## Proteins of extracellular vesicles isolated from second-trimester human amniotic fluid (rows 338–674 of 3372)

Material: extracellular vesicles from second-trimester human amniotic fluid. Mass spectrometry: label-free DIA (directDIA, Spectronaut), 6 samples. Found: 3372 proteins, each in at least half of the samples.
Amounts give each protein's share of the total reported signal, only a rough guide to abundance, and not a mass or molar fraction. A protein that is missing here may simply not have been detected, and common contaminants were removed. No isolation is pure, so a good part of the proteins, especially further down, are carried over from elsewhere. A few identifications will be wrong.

338. CHP2 Calcineurin B homologous protein 2	0.029%, annotated in: nucleus and cytoplasm
339. ANXA7 Annexin A7	0.028%
340. IGHG4 Immunoglobulin heavy constant gamma 4	0.028%, annotated in: secreted and cell membrane
341. CEL Bile salt-activated lipase	0.028%, annotated in: secreted
342. SLC15A2 Solute carrier family 15 member 2	0.028%, annotated in: apical cell membrane and cytoplasmic vesicle
343. CRB3 Protein crumbs homolog 3	0.028%, annotated in: apical cell membrane and cell junction
344. SPINT1 Kunitz-type protease inhibitor 1	0.028%, annotated in: secreted and cytoplasm
345. TSKU Tsukushi	0.028%, annotated in: secreted
346. RAB8B Ras-related protein Rab-8B	0.028%, annotated in: cell membrane and cytoplasmic vesicle
347. BASP1 Brain acid soluble protein 1	0.028%, annotated in: cell membrane and cell projection
348. HEBP1 Heme-binding protein 1	0.028%, annotated in: cytoplasm
349. HSPG2 Basement membrane-specific heparan sulfate proteoglycan core protein	0.028%, annotated in: secreted and extracellular space
350. BSG Basigin	0.028%, annotated in: melanosome and cell membrane
351. ADGRG6 Adhesion G-protein coupled receptor G6	0.027%, annotated in: cell membrane
352. NIBAN2 Protein Niban 2	0.027%, annotated in: cytoplasm and cytosol
353. PALS1 Protein PALS1	0.027%, annotated in: Golgi and cell membrane
354. ITGB6 Integrin beta-6	0.027%, annotated in: cell membrane and cell junction
355. F11R Junctional adhesion molecule A	0.026%, annotated in: cell junction and tight junction
356. PRKACB cAMP-dependent protein kinase catalytic subunit beta	0.026%, annotated in: cytoplasm and cell membrane
357. RP2 Protein XRP2	0.026%, annotated in: cell membrane and cell projection
358. TKFC Triokinase/FMN cyclase	0.026%
359. PBLD Phenazine biosynthesis-like domain-containing protein	0.026%
360. ASS1 Argininosuccinate synthase	0.026%, annotated in: cytoplasm and cytosol
361. C1QC Complement C1q subcomponent subunit C	0.026%, annotated in: secreted and cell surface
362. ST13 Hsc70-interacting protein	0.026%, annotated in: cytoplasm
363. STK25 Serine/threonine-protein kinase 25	0.025%, annotated in: cytoplasm and Golgi
364. OGN Mimecan	0.025%, annotated in: secreted and extracellular space
365. ADAMTS5 A disintegrin and metalloproteinase with thrombospondin motifs 5	0.025%, annotated in: secreted and extracellular space
366. YWHAQ 14-3-3 protein theta	0.025%, annotated in: cytoplasm
367. ADH5 Alcohol dehydrogenase class-3	0.025%, annotated in: cytoplasm
368. CACNA2D1 Voltage-dependent calcium channel subunit alpha-2/delta-1	0.025%, annotated in: membrane and cell membrane
369. SULT1A1 Sulfotransferase 1A1	0.025%, annotated in: cytoplasm
370. CLDN1 Claudin-1	0.025%, annotated in: cell junction and tight junction
371. LIN7C Protein lin-7 homolog C	0.025%, annotated in: cell membrane and basolateral cell membrane
372. SERPINF1 Pigment epithelium-derived factor	0.025%, annotated in: secreted and melanosome
373. CAPN7 Calpain-7	0.025%, annotated in: nucleus
374. ACY1 Aminoacylase-1	0.025%, annotated in: cytoplasm
375. ANXA6 Annexin A6	0.025%, annotated in: cytoplasm and melanosome
376. PSEN1 Presenilin-1	0.025%, annotated in: endoplasmic reticulum and Golgi
377. F12 Coagulation factor XII	0.025%, annotated in: secreted
378. ADGRG7 Adhesion G-protein coupled receptor G7	0.025%, annotated in: membrane
379. TOM1L1 TOM1-like protein 1	0.025%, annotated in: Golgi and endosome membrane
380. MSN Moesin	0.025%, annotated in: cell membrane and cytoplasm
381. H2AC4/H2AC7/H2AC25 Histone H2A type 1-B/E	0.025%, annotated in: nucleus and chromosome
382. RAB25 Ras-related protein Rab-25	0.024%, annotated in: cell membrane and cytoplasmic vesicle
383. AKR1A1 Aldo-keto reductase family 1 member A1	0.024%, annotated in: cytoplasm and cytosol
384. PRKG2 cGMP-dependent protein kinase 2	0.024%, annotated in: apical cell membrane
385. PARD6B Partitioning defective 6 homolog beta	0.024%, annotated in: cytoplasm and cell membrane
386. CLTC Clathrin heavy chain 1	0.024%, annotated in: cytoplasmic vesicle membrane and membrane
387. RALA Ras-related protein Ral-A	0.024%, annotated in: cell membrane and cleavage furrow
388. SLC23A1 Solute carrier family 23 member 1	0.024%, annotated in: cell membrane
389. TAGLN2 Transgelin-2	0.024%
390. PPL Periplakin	0.024%, annotated in: cell junction and desmosome
391. SERPIND1 Heparin cofactor 2	0.024%
392. OLFML3 Olfactomedin-like protein 3	0.024%, annotated in: secreted
393. S100A14 Protein S100-A14	0.024%, annotated in: cytoplasm
394. PLSCR3 Phospholipid scramblase 3	0.024%, annotated in: mitochondrion and nucleus
395. PEF1 Peflin	0.024%, annotated in: cytoplasm and endoplasmic reticulum
396. CBR1 Carbonyl reductase [NADPH] 1	0.024%, annotated in: cytoplasm
397. CTNNB1 Catenin beta-1	0.024%, annotated in: cytoplasm and nucleus
398. PHGDH D-3-phosphoglycerate dehydrogenase	0.024%
399. LRRC57 Leucine-rich repeat-containing protein 57	0.023%, annotated in: membrane
400. EEF2 Elongation factor 2	0.023%, annotated in: cytoplasm and nucleus
401. PRDX5 Peroxiredoxin-5, mitochondrial	0.023%, annotated in: mitochondrion and cytoplasm
402. CSK Tyrosine-protein kinase CSK	0.023%, annotated in: cytoplasm and cell membrane
403. ACTR3 Actin-related protein 3	0.023%, annotated in: cytoplasm and cytoskeleton
404. RRAS2 Ras-related protein R-Ras2	0.023%, annotated in: cell membrane and Golgi
405. PODXL Podocalyxin	0.023%, annotated in: apical cell membrane and cell projection
406. CUBN Cubilin	0.023%, annotated in: apical cell membrane and cell membrane
407. SLC1A5 Neutral amino acid transporter B(0)	0.023%, annotated in: cell membrane and melanosome
408. SLK STE20-like serine/threonine-protein kinase	0.023%, annotated in: cytoplasm
409. LSR Lipolysis-stimulated lipoprotein receptor	0.022%, annotated in: cell membrane and cell junction
410. PGD 6-phosphogluconate dehydrogenase, decarboxylating	0.022%, annotated in: cytoplasm
411. GIPC2 PDZ domain-containing protein GIPC2	0.022%, annotated in: cytoplasm
412. RHOG Rho-related GTP-binding protein RhoG	0.022%, annotated in: cell membrane
413. CAPZA2 F-actin-capping protein subunit alpha-2	0.022%
414. CFI Complement factor I	0.022%, annotated in: secreted and extracellular space
415. RHCG Ammonium transporter Rh type C	0.022%, annotated in: cell membrane and apical cell membrane
416. TIMP1 Metalloproteinase inhibitor 1	0.022%, annotated in: secreted
417. CALML4 Calmodulin-like protein 4	0.022%, annotated in: cell projection and microvillus
418. FRK Tyrosine-protein kinase FRK	0.022%, annotated in: cytoplasm and nucleus
419. NPEPPS Puromycin-sensitive aminopeptidase	0.021%, annotated in: cytoplasm and cytosol
420. PACSIN2 Protein kinase C and casein kinase substrate in neurons protein 2	0.021%, annotated in: cytoplasm and cytoskeleton
421. RAB5A Ras-related protein Rab-5A	0.021%, annotated in: cell membrane and early endosome membrane
422. FBP1 Fructose-1,6-bisphosphatase 1	0.021%
423. PLOD1 Procollagen-lysine,2-oxoglutarate 5-dioxygenase 1	0.021%, annotated in: rough endoplasmic reticulum membrane
424. TTYH3 Protein tweety homolog 3	0.021%, annotated in: cell membrane
425. IQGAP1 Ras GTPase-activating-like protein IQGAP1	0.021%, annotated in: cell membrane and nucleus
426. ARPC3 Actin-related protein 2/3 complex subunit 3	0.021%, annotated in: cytoplasm and cytoskeleton
427. PPP1CA Serine/threonine-protein phosphatase PP1-alpha catalytic subunit	0.021%, annotated in: cytoplasm and nucleus
428. EPCAM Epithelial cell adhesion molecule	0.021%, annotated in: lateral cell membrane and cell junction
429. PLS3 Plastin-3	0.021%, annotated in: cytoplasm
430. RHOT2 Mitochondrial Rho GTPase 2	0.021%, annotated in: mitochondrion
431. CD109 CD109 antigen	0.021%, annotated in: cell membrane
432. RNF128 E3 ubiquitin-protein ligase RNF128	0.021%, annotated in: cytoplasm and endomembrane system
433. CAPN5 Calpain-5	0.021%
434. GPD1 Glycerol-3-phosphate dehydrogenase [NAD(+)], cytoplasmic	0.02%, annotated in: cytoplasm
435. ITIH4 Inter-alpha-trypsin inhibitor heavy chain H4	0.02%, annotated in: secreted
436. RER1 Protein RER1	0.02%, annotated in: Golgi
437. RAB8A Ras-related protein Rab-8A	0.02%, annotated in: cell membrane and Golgi
438. A1BG Alpha-1B-glycoprotein	0.02%, annotated in: secreted
439. RAB13 Ras-related protein Rab-13	0.02%, annotated in: cell membrane and cytoplasmic vesicle membrane
440. SLC7A9 b(0,+)-type amino acid transporter 1	0.02%, annotated in: apical cell membrane and cell membrane
441. C5 Complement C5	0.02%, annotated in: secreted and target cell membrane
442. F2 Prothrombin	0.02%, annotated in: secreted and extracellular space
443. SERPING1 Plasma protease C1 inhibitor	0.02%, annotated in: secreted
444. MET Hepatocyte growth factor receptor	0.02%, annotated in: membrane and secreted
445. CAPZB F-actin-capping protein subunit beta	0.02%, annotated in: cytoplasm and cytoskeleton
446. LBP Lipopolysaccharide-binding protein	0.02%, annotated in: secreted and cytoplasmic granule membrane
447. MUC3A Mucin-3A	0.02%, annotated in: membrane and secreted
448. GANAB Neutral alpha-glucosidase AB	0.02%, annotated in: endoplasmic reticulum and Golgi
449. FABP2 Fatty acid-binding protein, intestinal	0.02%, annotated in: cytoplasm
450. MITD1 MIT domain-containing protein 1	0.02%, annotated in: late endosome membrane and midbody
451. RAB2A Ras-related protein Rab-2A	0.019%, annotated in: endoplasmic reticulum and melanosome
452. GPX3 Glutathione peroxidase 3	0.019%, annotated in: secreted
453. SH3BP4 SH3 domain-binding protein 4	0.019%, annotated in: membrane and clathrin-coated pit
454. PATJ InaD-like protein	0.019%, annotated in: cell junction and tight junction
455. TXN Thioredoxin	0.019%, annotated in: nucleus and cytoplasm
456. CTSA Lysosomal protective protein	0.019%, annotated in: lysosome
457. CLDN18 Claudin-18	0.019%, annotated in: cell junction and tight junction
458. NCKAP1 Nck-associated protein 1	0.019%, annotated in: cell membrane and cell projection
459. CRIP1 Cysteine-rich protein 1	0.019%
460. IGHA1 Immunoglobulin heavy constant alpha 1	0.019%, annotated in: secreted and cell membrane
461. NRAS GTPase NRas	0.019%, annotated in: cell membrane and Golgi
462. UPK2 Uroplakin-2	0.019%, annotated in: cell membrane
463. CRYL1 Lambda-crystallin homolog	0.019%, annotated in: cytoplasm
464. WNT5B Protein Wnt-5b	0.019%, annotated in: secreted and extracellular space
465. PNP Purine nucleoside phosphorylase	0.019%, annotated in: cytoplasm
466. FABP5 Fatty acid-binding protein 5	0.019%, annotated in: cytoplasm and nucleus
467. MYH9 Myosin-9	0.019%, annotated in: cytoplasm and cytoskeleton
468. GLOD4 Glyoxalase domain-containing protein 4	0.019%, annotated in: mitochondrion
469. DCN Decorin	0.018%, annotated in: secreted and extracellular space
470. MYH14 Myosin-14	0.018%
471. BLVRB Flavin reductase (NADPH)	0.018%, annotated in: cytoplasm
472. CEMIP2 Cell surface hyaluronidase CEMIP2	0.018%, annotated in: cell membrane
473. PGM1 Phosphoglucomutase-1	0.018%, annotated in: cytoplasm
474. RAB34 Ras-related protein Rab-34	0.018%, annotated in: cytoplasm and Golgi
475. PTPRH Receptor-type tyrosine-protein phosphatase H	0.018%, annotated in: cell projection and microvillus membrane
476. SLC13A5 Na(+)/citrate cotransporter	0.018%, annotated in: cell membrane
477. LAMP2 Lysosome-associated membrane glycoprotein 2	0.018%, annotated in: lysosome and endosome membrane
478. PTGFRN Prostaglandin F2 receptor negative regulator	0.018%, annotated in: endoplasmic reticulum and Golgi
479. BTD Biotinidase	0.018%, annotated in: secreted and extracellular space
480. SLC26A3 Chloride anion exchanger	0.018%, annotated in: apical cell membrane and membrane
481. SERPINB6 Serpin B6	0.018%, annotated in: cytoplasm
482. IGKV3-15 Immunoglobulin kappa variable 3-15	0.018%, annotated in: secreted and cell membrane
483. CPNE1 Copine-1	0.018%, annotated in: nucleus and cytoplasm
484. DNM2 Dynamin-2	0.018%, annotated in: cytoplasm and cytoskeleton
485. COL6A1 Collagen alpha-1(VI) chain	0.018%, annotated in: secreted and extracellular space
486. CD14 Monocyte differentiation antigen CD14	0.017%, annotated in: cell membrane and secreted
487. TMPRSS2 Transmembrane protease serine 2	0.017%, annotated in: cell membrane and secreted
488. RRAS Ras-related protein R-Ras	0.017%, annotated in: cell membrane
489. HPX Hemopexin	0.017%, annotated in: secreted
490. EIF4A1 Eukaryotic initiation factor 4A-I	0.017%, annotated in: cytoplasm and perinuclear region
491. ATRN Attractin	0.017%, annotated in: cell membrane and secreted
492. CAPN1 Calpain-1 catalytic subunit	0.017%, annotated in: cytoplasm and cell membrane
493. TSPAN1 Tetraspanin-1	0.017%, annotated in: cell membrane and lysosome
494. RPL14 Large ribosomal subunit protein eL14	0.017%, annotated in: cytoplasm
495. SELENBP1 Methanethiol oxidase	0.017%, annotated in: nucleus and cytoplasm
496. TACSTD2 Tumor-associated calcium signal transducer 2	0.017%, annotated in: membrane
497. VPS37C Vacuolar protein sorting-associated protein 37C	0.017%, annotated in: late endosome membrane
498. RPS9 Small ribosomal subunit protein uS4	0.017%, annotated in: cytoplasm and nucleus
499. DAB1 Disabled homolog 1	0.017%, annotated in: cytoplasm
500. SULT1B1 Sulfotransferase 1B1	0.017%, annotated in: cytoplasm
501. STX7 Syntaxin-7	0.017%, annotated in: early endosome membrane
502. VPS36 Vacuolar protein-sorting-associated protein 36	0.017%, annotated in: cytoplasm and endosome
503. PROM2 Prominin-2	0.017%, annotated in: apical cell membrane and basolateral cell membrane
504. NPTN Neuroplastin	0.017%, annotated in: cell membrane and postsynaptic density
505. VCAN Versican core protein	0.017%, annotated in: secreted and extracellular space
506. GSTA2 Glutathione S-transferase A2	0.017%, annotated in: cytoplasm
507. CYFIP1 Cytoplasmic FMR1-interacting protein 1	0.017%, annotated in: cytoplasm and perinuclear region
508. ENPP1 Ectonucleotide pyrophosphatase/phosphodiesterase family member 1	0.017%, annotated in: cell membrane and basolateral cell membrane
509. VTCN1 V-set domain-containing T-cell activation inhibitor 1	0.017%, annotated in: cell membrane
510. BDH2 Dehydrogenase/reductase SDR family member 6	0.017%, annotated in: cytoplasm
511. GNAO1 Guanine nucleotide-binding protein G(o) subunit alpha	0.017%, annotated in: cell membrane and membrane
512. S100A13 Protein S100-A13	0.016%, annotated in: cytoplasm and secreted
513. C7 Complement component C7	0.016%, annotated in: secreted and target cell membrane
514. ICAM1 Intercellular adhesion molecule 1	0.016%, annotated in: membrane
515. RAB35 Ras-related protein Rab-35	0.016%, annotated in: cell membrane and membrane
516. AGRN Agrin	0.016%, annotated in: secreted and extracellular space
517. F10 Coagulation factor X	0.016%, annotated in: secreted
518. CLCN5 H(+)/Cl(-) exchange transporter 5	0.016%, annotated in: Golgi and endosome membrane
519. YWHAH 14-3-3 protein eta	0.016%
520. CPZ Carboxypeptidase Z	0.016%, annotated in: secreted and extracellular space
521. GNG4 Guanine nucleotide-binding protein G(I)/G(S)/G(O) subunit gamma-4	0.016%, annotated in: cell membrane
522. LRP1 Prolow-density lipoprotein receptor-related protein 1	0.016%, annotated in: cell membrane and membrane
523. DBI Acyl-CoA-binding protein	0.016%, annotated in: endoplasmic reticulum and Golgi
524. MIF Macrophage migration inhibitory factor	0.016%, annotated in: secreted and cytoplasm
525. SH3GL1 Endophilin-A2	0.016%, annotated in: cytoplasm and early endosome membrane
526. GPM6A Neuronal membrane glycoprotein M6-a	0.016%, annotated in: cell membrane and cell projection
527. DDAH1 N(G),N(G)-dimethylarginine dimethylaminohydrolase 1	0.015%
528. SLC37A2 Glucose-6-phosphate exchanger SLC37A2	0.015%, annotated in: endoplasmic reticulum
529. ATP1A4 Sodium/potassium-transporting ATPase subunit alpha-4	0.015%, annotated in: cell membrane
530. PGAP6 Post-GPI attachment to proteins factor 6	0.015%, annotated in: cell membrane and lysosome
531. THBS1 Thrombospondin-1	0.015%, annotated in: secreted and cell surface
532. GIPC1 PDZ domain-containing protein GIPC1	0.015%, annotated in: cytoplasm and membrane
533. CHMP4C Charged multivesicular body protein 4c	0.015%, annotated in: cytoplasm and cytosol
534. ARHGAP18 Rho GTPase-activating protein 18	0.015%, annotated in: cytoplasm
535. AP2M1 AP-2 complex subunit mu	0.015%, annotated in: cell membrane and membrane
536. SFTPA2/SFTPA1 Pulmonary surfactant-associated protein A2	0.015%, annotated in: secreted and extracellular space
537. DDC Aromatic-L-amino-acid decarboxylase	0.015%
538. FGB Fibrinogen beta chain	0.015%, annotated in: secreted
539. YES1 Tyrosine-protein kinase Yes	0.015%, annotated in: cell membrane and cytoplasm
540. MUC6 Mucin-6	0.015%, annotated in: secreted
541. MACC1 Metastasis-associated in colon cancer protein 1	0.015%, annotated in: cytoplasm and nucleus
542. FLNA Filamin-A	0.015%, annotated in: cytoplasm and cell cortex
543. GALK1 Galactokinase	0.015%
544. ACTR2 Actin-related protein 2	0.015%, annotated in: cytoplasm and cytoskeleton
545. EDIL3 EGF-like repeat and discoidin I-like domain-containing protein 3	0.015%, annotated in: secreted
546. GALM Galactose mutarotase	0.015%, annotated in: cytoplasm
547. RAB22A Ras-related protein Rab-22A	0.015%, annotated in: endosome membrane and cell membrane
548. SPG21 Maspardin	0.015%, annotated in: cytoplasm and cytosol
549. FBLN1 Fibulin-1	0.015%, annotated in: secreted and extracellular space
550. C1QB Complement C1q subcomponent subunit B	0.015%, annotated in: secreted and cell surface
551. ATP11A Phospholipid-transporting ATPase IH	0.015%, annotated in: cell membrane and early endosome
552. C11orf54 Ester hydrolase C11orf54	0.015%, annotated in: nucleus and cytoplasm
553. CELA3A Chymotrypsin-like elastase family member 3A	0.015%
554. ARL3 ADP-ribosylation factor-like protein 3	0.015%, annotated in: Golgi and cytoplasm
555. STK26 Serine/threonine-protein kinase 26	0.014%, annotated in: cytoplasm and Golgi
556. TAOK3 Serine/threonine-protein kinase TAO3	0.014%, annotated in: cytoplasm and cell membrane
557. CAND1 Cullin-associated NEDD8-dissociated protein 1	0.014%, annotated in: cytoplasm and nucleus
558. IGKV2-30 Immunoglobulin kappa variable 2-30	0.014%, annotated in: secreted and cell membrane
559. ALDOB Fructose-bisphosphate aldolase B	0.014%, annotated in: cytoplasm and cytosol
560. CLDN23 Claudin-23	0.014%, annotated in: cell junction and tight junction
561. KCTD12 BTB/POZ domain-containing protein KCTD12	0.014%, annotated in: presynaptic cell membrane and postsynaptic cell membrane
562. DHX9 ATP-dependent RNA helicase A	0.014%, annotated in: nucleus and nucleoplasm
563. CD46 Membrane cofactor protein	0.014%, annotated in: cytoplasmic vesicle and secretory vesicle
564. GLO1 Lactoylglutathione lyase	0.014%
565. MYADM Myeloid-associated differentiation marker	0.014%, annotated in: membrane
566. SARG Specifically androgen-regulated gene protein	0.014%, annotated in: cytoplasm
567. C6 Complement component C6	0.014%, annotated in: secreted and target cell membrane
568. ENTPD8 Ectonucleoside triphosphate diphosphohydrolase 8	0.014%, annotated in: cell membrane
569. KNG1 Kininogen-1	0.014%, annotated in: secreted and extracellular space
570. AFP Alpha-fetoprotein	0.014%, annotated in: secreted
571. SLC11A2 Natural resistance-associated macrophage protein 2	0.014%, annotated in: early endosome membrane and apical cell membrane
572. CA2 Carbonic anhydrase 2	0.014%, annotated in: cytoplasm and cell membrane
573. SLC1A1 Excitatory amino acid transporter 3	0.014%, annotated in: cell membrane and apical cell membrane
574. RPS18 Small ribosomal subunit protein uS13	0.014%, annotated in: cytoplasm
575. CDHR4 Cadherin-related family member 4	0.014%, annotated in: membrane
576. MARCKS Myristoylated alanine-rich C-kinase substrate	0.014%, annotated in: cell membrane and cytoplasm
577. S100A16 Protein S100-A16	0.014%, annotated in: nucleus and nucleolus
578. NAALADL1 Aminopeptidase NAALADL1	0.014%, annotated in: apical cell membrane
579. CAPG Macrophage-capping protein	0.014%, annotated in: nucleus and cytoplasm
580. ACO1 Cytoplasmic aconitate hydratase	0.014%, annotated in: cytoplasm and cytosol
581. LY6G6C Lymphocyte antigen 6 complex locus protein G6c	0.014%, annotated in: cell membrane
582. ADAM10 Disintegrin and metalloproteinase domain-containing protein 10	0.014%, annotated in: cell membrane and Golgi
583. RAC2 Rac family small GTPase 2	0.014%
584. MGP Matrix Gla protein	0.014%, annotated in: secreted
585. OCLN Occludin	0.014%, annotated in: cell membrane and cell junction
586. CHMP3 Charged multivesicular body protein 3	0.013%, annotated in: cytoplasm and cytosol
587. SLC34A2 Sodium-dependent phosphate transport protein 2B	0.013%, annotated in: apical cell membrane
588. UBE2N Ubiquitin-conjugating enzyme E2 N	0.013%, annotated in: nucleus and cytoplasm
589. ARF6 ADP-ribosylation factor 6	0.013%, annotated in: cytoplasm and cytosol
590. VCP Transitional endoplasmic reticulum ATPase	0.013%, annotated in: cytoplasm and cytosol
591. DHRS11 Dehydrogenase/reductase SDR family member 11	0.013%, annotated in: secreted
592. PPP2CB/PPP2CA Serine/threonine-protein phosphatase 2A catalytic subunit beta isoform	0.013%, annotated in: cytoplasm and nucleus
593. COL6A3 Collagen alpha-3(VI) chain	0.013%, annotated in: secreted and extracellular space
594. FUCA2 Plasma alpha-L-fucosidase	0.013%, annotated in: secreted
595. EFR3A Protein EFR3 homolog A	0.013%, annotated in: cell membrane and cytoplasm
596. DYNC1H1 Cytoplasmic dynein 1 heavy chain 1	0.013%, annotated in: cytoplasm and cytoskeleton
597. CHMP1A Charged multivesicular body protein 1a	0.013%, annotated in: cytoplasm and endosome membrane
598. ISOC1 Isochorismatase domain-containing protein 1	0.013%
599. SIRPA Tyrosine-protein phosphatase non-receptor type substrate 1	0.013%, annotated in: membrane
600. SLC17A5 Sialin	0.013%, annotated in: basolateral cell membrane and cytoplasmic vesicle
601. COL1A2 Collagen alpha-2(I) chain	0.013%, annotated in: secreted and extracellular space
602. PLCD1 1-phosphatidylinositol 4,5-bisphosphate phosphodiesterase delta-1	0.013%
603. SLC19A3 Thiamine transporter 2	0.013%, annotated in: membrane
604. RAB3D Ras-related protein Rab-3D	0.013%, annotated in: cell membrane
605. MTTP Microsomal triglyceride transfer protein large subunit	0.013%, annotated in: endoplasmic reticulum and Golgi
606. RAB3A Ras-related protein Rab-3A	0.013%, annotated in: cytoplasm and cytosol
607. LFNG Beta-1,3-N-acetylglucosaminyltransferase lunatic fringe	0.013%, annotated in: Golgi
608. LYZ Lysozyme C	0.013%, annotated in: secreted
609. UBA1 Ubiquitin-like modifier-activating enzyme 1	0.013%, annotated in: cytoplasm and mitochondrion
610. ATP7B Copper-transporting ATPase 2	0.013%, annotated in: Golgi and late endosome
611. LIPA Lysosomal acid lipase/cholesteryl ester hydrolase	0.013%, annotated in: lysosome
612. KRIT1 Krev interaction trapped protein 1	0.013%, annotated in: cytoplasm and cytoskeleton
613. CAB39L Calcium-binding protein 39-like	0.013%
614. KRT8 Keratin, type II cytoskeletal 8	0.013%, annotated in: cytoplasm and nucleus
615. TBC1D10A TBC1 domain family member 10A	0.013%, annotated in: cell projection and microvillus
616. RAP2A Ras-related protein Rap-2a	0.013%, annotated in: midbody and cell projection
617. PSME1 Proteasome activator complex subunit 1	0.013%
618. MYO7A Unconventional myosin-VIIa	0.013%, annotated in: cytoplasm and cell cortex
619. ABCB4 Phosphatidylcholine translocator ABCB4	0.013%, annotated in: cell membrane and apical cell membrane
620. B4GALT1 Beta-1,4-galactosyltransferase 1	0.013%, annotated in: Golgi and cell membrane
621. GPI Glucose-6-phosphate isomerase	0.013%, annotated in: cytoplasm and secreted
622. NEDD4L E3 ubiquitin-protein ligase NEDD4-like	0.013%, annotated in: cytoplasm and Golgi
623. MUC17 Mucin-17	0.013%, annotated in: cell membrane and secreted
624. PLD1 Phospholipase D1	0.013%, annotated in: cytoplasm and perinuclear region
625. UBE2L3 Ubiquitin-conjugating enzyme E2 L3	0.013%, annotated in: nucleus and cytoplasm
626. SORD Sorbitol dehydrogenase	0.013%, annotated in: mitochondrion and cell projection
627. PIGR Polymeric immunoglobulin receptor	0.013%, annotated in: cell membrane and secreted
628. PRSS23 Serine protease 23	0.012%, annotated in: secreted
629. ADH1C Alcohol dehydrogenase 1C	0.012%, annotated in: cytoplasm
630. DSG2 Desmoglein-2	0.012%, annotated in: cell membrane and cell junction
631. ALPL Alkaline phosphatase, tissue-nonspecific isozyme	0.012%, annotated in: cell membrane and extracellular vesicle membrane
632. GOLGA7 Golgin subfamily A member 7	0.012%, annotated in: Golgi
633. SNX9 Sorting nexin-9	0.012%, annotated in: cytoplasmic vesicle membrane and cell membrane
634. EPHX2 Bifunctional epoxide hydrolase 2	0.012%, annotated in: cytoplasm and peroxisome
635. HSPB1 Heat shock protein beta-1	0.012%, annotated in: cytoplasm and nucleus
636. CCM2 Cerebral cavernous malformations 2 protein	0.012%, annotated in: cytoplasm
637. VPS35 Vacuolar protein sorting-associated protein 35	0.012%, annotated in: cytoplasm and membrane
638. DNAJA2 DnaJ homolog subfamily A member 2	0.012%, annotated in: membrane
639. CHMP2B Charged multivesicular body protein 2b	0.012%, annotated in: cytoplasm and cytosol
640. FLNB Filamin-B	0.012%, annotated in: cytoplasm and cell cortex
641. CAP1 Adenylyl cyclase-associated protein 1	0.012%, annotated in: cell membrane
642. MISP Mitotic interactor and substrate of PLK1	0.012%, annotated in: cell junction and focal adhesion
643. XDH Xanthine dehydrogenase/oxidase	0.012%, annotated in: cytoplasm and peroxisome
644. FN3K Fructosamine-3-kinase	0.012%
645. RPS2 Small ribosomal subunit protein uS5	0.012%, annotated in: cytoplasm and nucleus
646. KALRN Kalirin	0.012%, annotated in: cytoplasm and cytoskeleton
647. AP2S1 AP-2 complex subunit sigma	0.012%, annotated in: cell membrane and membrane
648. AGR2 Anterior gradient protein 2 homolog	0.012%, annotated in: secreted and endoplasmic reticulum
649. NME2 Nucleoside diphosphate kinase B	0.012%, annotated in: cytoplasm and cell projection
650. SNX33 Sorting nexin-33	0.012%, annotated in: cytoplasm and cytosol
651. ATP2B4 Plasma membrane calcium-transporting ATPase 4	0.012%, annotated in: cell membrane and cell projection
652. MOXD1 DBH-like monooxygenase protein 1	0.012%, annotated in: endoplasmic reticulum
653. CPVL Probable serine carboxypeptidase CPVL	0.012%
654. NAPA Alpha-soluble NSF attachment protein	0.012%, annotated in: cell membrane
655. RAP2B Ras-related protein Rap-2b	0.012%, annotated in: recycling endosome membrane
656. SERPINF2 Alpha-2-antiplasmin	0.012%, annotated in: secreted
657. ATIC Bifunctional purine biosynthesis protein ATIC	0.012%, annotated in: cytoplasm and cytosol
658. DNPH1 5-hydroxymethyl-dUMP N-hydrolase	0.012%, annotated in: cytoplasm and nucleus
659. AP2A2 AP-2 complex subunit alpha-2	0.012%, annotated in: cell membrane and membrane
660. UBE2V1 Ubiquitin-conjugating enzyme E2 variant 1	0.012%, annotated in: nucleus
661. GRB2 Growth factor receptor-bound protein 2	0.012%, annotated in: nucleus and cytoplasm
662. ACP1 Low molecular weight phosphotyrosine protein phosphatase	0.011%, annotated in: cytoplasm
663. SMIM5 Small integral membrane protein 5	0.011%, annotated in: membrane
664. MGRN1 E3 ubiquitin-protein ligase MGRN1	0.011%, annotated in: early endosome and cytoplasm
665. SLC6A11 Sodium- and chloride-dependent GABA transporter 3	0.011%, annotated in: cell membrane
666. FMOD Fibromodulin	0.011%, annotated in: secreted and extracellular space
667. MUC2 Mucin 2, oligomeric mucus/gel-forming	0.011%
668. RNPEP Aminopeptidase B	0.011%, annotated in: secreted
669. RACK1 Small ribosomal subunit protein RACK1	0.011%, annotated in: cell membrane and cytoplasm
670. CRYZ Quinone oxidoreductase	0.011%, annotated in: cytoplasm
671. RAP2C Ras-related protein Rap-2c	0.011%, annotated in: cytoplasm and recycling endosome membrane
672. AIDA Axin interactor, dorsalization-associated protein	0.011%
673. PYGB Glycogen phosphorylase, brain form	0.011%
674. DIP2B Disco-interacting protein 2 homolog B	0.011%, annotated in: cell projection and dendrite